**Alpha-protein kinase 3 (ALPK3) in Homo sapiens**

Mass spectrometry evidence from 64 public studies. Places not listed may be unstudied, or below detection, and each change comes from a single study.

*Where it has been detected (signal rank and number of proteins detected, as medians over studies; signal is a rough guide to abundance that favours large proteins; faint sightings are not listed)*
- intestine [no. 330 of 2600 (1 study)]
- oral squamous cell carcinoma [no. 1100 of 4600 (1 study)]
- skeletal muscle fibers [no. 920 of 2400 (5 studies, 840 to 2100)]
- soleus muscle [no. 1300 of 4700 (2 studies, 940 to 1700)]
- germinal vesicle oocytes [no. 1700 of 6000 (1 study)]
- heart left ventricle [no. 1700 of 5500 (3 studies, 1100 to 2200)]
- cardiac microtissues [no. 1300 of 2800 (1 study)]
- 2-cell embryo [no. 2000 of 6100 (1 study)]
- muscle-tendon tissue [no. 1400 of 3000 (1 study)]
- kidney organoids [no. 1500 of 3500 (1 study)]
- skeletal muscle [no. 1500 of 3100 (8 studies, middle half 1100 to 1700)]
- right atrial appendage [no. 1700 of 3900 (1 study)]
- right atrium [no. 2100 of 5200 (2 studies, 1500 to 2600)]
- left ventricle [no. 2300 of 5600 (4 studies, 1900 to 2500)]
- left atrium [no. 2600 of 5300 (1 study)]
- heart [no. 2600 of 4400 (2 studies, 2500 to 2700)]
- myocardium [no. 3000 of 6000 (1 study)]
- interventricular septum [no. 3200 of 5400 (1 study)]
- iPSC-derived cardiomyocytes [no. 3400 of 6300 (4 studies, 1600 to 6800)]
- pancreatic cancer cells [no. 3400 of 6300 (1 study)]
- lentoid bodies [no. 4100 of 8700 (1 study)]
- midbrain organoids [no. 3500 of 6300 (1 study)]
- HT-29 cells [no. 4400 of 9100 (3 studies, 4000 to 5700)]
- cardiac organoids [no. 3400 of 5200 (2 studies, 2700 to 4200)]
- blastocyst [no. 3700 of 5800 (1 study)]
- A549 cells [no. 4300 of 6200 (1 study)]
- hESC-derived organoids [no. 4700 of 7200 (1 study)]
- embryoid bodies [no. 6400 of 9500 (1 study)]
- induced pluripotent stem cells [no. 6500 of 9600 (2 studies, 6400 to 6700)]

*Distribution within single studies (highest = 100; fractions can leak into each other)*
- soft tissue cancer cell lines 100, biliary tract cancer cell lines 5
- HCC1187 cells 100, HCC1937 cells 30, SK-BR-3 cells 27, HCC1954 cells 26, down to LCC2 cells 16

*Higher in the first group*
- human embryonic stem cell-derived skeletal muscle myotubes (GENEA016 line) differentiated in culture | testosterone, follistatin and myokine cocktail combined vs untreated | 2.9x (n=3)
- human embryonic stem cell-derived skeletal muscle myotubes (GENEA016 line) differentiated in culture | follistatin vs untreated | 3.3x (n=3)
- human iPSC-derived cardiomyocytes | day 60 vs day 5 of maturation, wild type | 6.7x (n=3)
- human Ff-I01 iPSCs differentiated into hepatocyte-like cells in 2D culture | day 7 of differentiation vs day 0 iPSCs | 1.4x (n=3)
- human Ff-I01 iPSCs differentiated into hepatocyte-like cells in 2D culture | day 9 of differentiation vs day 0 iPSCs | 2.5x (n=3)
- human Ff-I01 iPSCs differentiated into hepatocyte-like cells in 2D culture | day 11 of differentiation vs day 0 iPSCs | 2.1x (n=3)
- human Ff-I01 iPSCs differentiated into hepatocyte-like cells in 2D culture | day 13 of differentiation vs day 0 iPSCs | 1.7x (n=3)
- human Ff-I01 iPSCs differentiated into hepatocyte-like cells in 2D culture | day 21 of differentiation vs day 0 iPSCs | 1.9x (n=3)
- immortalized human KM155C25 skeletal muscle satellite cells | differentiation day 1 (24 h) vs proliferating myoblasts (day -1) | 1.4x (n=3)
- immortalized human KM155C25 skeletal muscle satellite cells | differentiation day 2 (48 h) vs proliferating myoblasts (day -1) | 2x (n=3)
- immortalized human KM155C25 skeletal muscle satellite cells | differentiation day 3 (72 h) vs proliferating myoblasts (day -1) | 2.5x (n=3)
- immortalized human KM155C25 skeletal muscle satellite cells | differentiation day 4 (96 h) vs proliferating myoblasts (day -1) | 3.2x (n=3)
- human LNCaP cells grown in charcoal-stripped serum medium | 10 nM R1881 vs ethanol vehicle | 2.2x (n=3)
- primary human myotubes differentiated in culture from skeletal muscle myoblasts in serum-free medium | IGF1 supplementation vs none, day 3 of differentiation | 1.8x (n=4)
- primary human myotubes differentiated in culture from skeletal muscle myoblasts in serum-free medium | IGF1 supplementation vs none, day 5 of differentiation | 4.6x (n=4)
- primary human myotubes differentiated in culture from skeletal muscle myoblasts in serum-free medium | IGF1 supplementation vs none, day 7 of differentiation | 2.4x (n=4)
- primary human myotubes differentiated in culture from skeletal muscle myoblasts in serum-free medium | IGF1 supplementation vs none, day 8 of differentiation | 2.6x (n=4); this study has 4 more such comparisons

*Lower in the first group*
- adrenal gland tissue from children | adrenocortical tumour vs normal adrenal tissue | 2x (n=32)
- embryoid bodies differentiated from human hi12 iPSCs vs human hi12 induced pluripotent stem cells | embryoid bodies vs iPSCs | 1.3x (n=3)
- human KOLF2.1J iPSCs differentiated into neurons in culture | day 3 of neuronal differentiation vs undifferentiated iPSCs | quantified only in day 0 (n=5)
- early-stage non-small cell lung cancer tumours | squamous cell carcinoma vs adenocarcinoma | 2.1x (n=32)
- pancreatic cells differentiated in vitro from human embryonic stem cell line HUES8 | day 59 duct-like organoids vs day 13 pancreatic progenitors | 2.3x (n=3)

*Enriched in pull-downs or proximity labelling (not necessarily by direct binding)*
- streptavidin pull-downs of biotinylated proteins from human MDA-MB-231 cells expressing myc-BioID2, grown with biotin | BioID2-NRBP1 pull-down vs BioID2 alone | 2.9x (n=3)
- anti-FLAG pull-downs from lactate-purified human pluripotent stem cell-derived cardiomyocytes | FLAG-ALPK3 pull-down vs empty vector control pull-down | 250x (n=5)

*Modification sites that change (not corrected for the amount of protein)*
- S1033 phosphorylation (Q96L96): human DLD-1 cells | 10% serum (10 min) vs untreated | 2.8x lower (n=4)
- S1204 phosphorylation (Q96L96): human DLD-1 cells | 10% serum (10 min) vs untreated | 1.5x lower (n=4)
- S1204 phosphorylation (Q96L96): human pluripotent stem cells differentiating into cerebral organoids | 4 days vs 0 min of differentiation | 1.6x higher (n=4)
- S1204 phosphorylation (Q96L96): human pluripotent stem cells differentiating into cerebral organoids | 8 days vs 0 min of differentiation | 1.4x higher (n=4)
- S1653 phosphorylation (Q96L96): human pluripotent stem cells differentiating into cerebral organoids | 4 days vs 0 min of differentiation | 1.4x higher (n=4)
- S1663 phosphorylation (Q96L96): human cardiac organoids derived from pluripotent stem cells in culture | nifedipine vs DMSO control | 1.8x higher (n=4)
- S1663 phosphorylation (Q96L96): human MIA PaCa-2 cells | 10% serum (10 min) vs untreated | 3.3x higher (n=4)